## Rattus norvegicus Khdrbs3 KH domain-containing, RNA-binding, signal transduction-associated protein 3 [Q9JLP1]

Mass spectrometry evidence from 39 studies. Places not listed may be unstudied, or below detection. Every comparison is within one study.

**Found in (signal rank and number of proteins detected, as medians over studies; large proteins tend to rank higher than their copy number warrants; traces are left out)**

  spinal cord: #940 of 6200 (3 studies, 260 to 2600)
  cortical neurons: #780 of 3300 (2 studies, 680 to 880)
  testis: #920 of 3000 (4 studies, 230 to 1000)
  hippocampus: #1300 of 5600 (5 studies, 870 to 2800)
  medial amygdala: #1800 of 4500 (1 study)
  brain: #1800 of 3300 (6 studies, 890 to 2600)
  frontal cortex: #2700 of 6700 (1 study)
  neocortex: #1900 of 3300 (1 study)
  trigeminal ganglion: #2400 of 4800 (1 study)
  INS-1 832/13 cells: #2000 of 3200 (1 study)
  medial prefrontal cortex: #2400 of 4500 (1 study)
  spermatids: #2600 of 4200 (1 study)
  INS-1 cells: #2900 of 5000 (1 study)
  atrial cardiomyocytes: #2700 of 4400 (1 study)
  INS-1E cells: #4200 of 10000 (1 study)
  heart: #3400 of 6400 (3 studies, 1900 to 4300)
  glomerulus: #3400 of 6200 (1 study)
  spermatocytes: #2900 of 4300 (1 study)
  nucleus accumbens: #3500 of 5900 (2 studies, 2900 to 4200)
  left atrium: #3600 of 5600 (1 study)
  right atrium: #3700 of 5700 (1 study)
  cerebellum molecular layer: #3600 of 5100 (1 study)
  neurointermediate lobe of pituitary: #4600 of 7400 (2 studies, 3900 to 5200)

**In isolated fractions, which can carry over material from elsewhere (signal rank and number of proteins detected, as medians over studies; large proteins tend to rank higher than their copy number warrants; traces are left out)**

  forebrain, nucleus: #120 of 850 (1 study)
  spermatids, manchette: #280 of 1700 (1 study)
  INS-1E cells, nucleus: #1900 of 9300 (1 study)
  INS-1E cells, membranes: #2300 of 9300 (1 study)

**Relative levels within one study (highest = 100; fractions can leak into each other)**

  testis 100, lung 6, kidney 4
  fractions of INS-1E cells: nucleus 100, membranes 61, whole 25

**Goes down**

  Tbx18 transduction vs GFP transduction — neonatal rat ventricular myocytes in culture — 1.4x (n=5)

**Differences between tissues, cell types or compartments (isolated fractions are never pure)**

  membrane fraction vs total lysate — Rattus norvegicus INS-1E cells — 2x higher (n=3)
  nucleus vs total lysate — Rattus norvegicus INS-1E cells — 3.7x higher (n=3)
  left atrium vs left ventricle — heart tissue of rats — 2.3x higher (n=3)
  liver vs brain — Rattus norvegicus — quantified only in brain (n=8, technical repeats)
  testis vs liver, both fresh frozen — Rattus norvegicus — quantified only in testis frozen (n=4)
  testis vs kidney — Rattus norvegicus — 22x higher (n=4)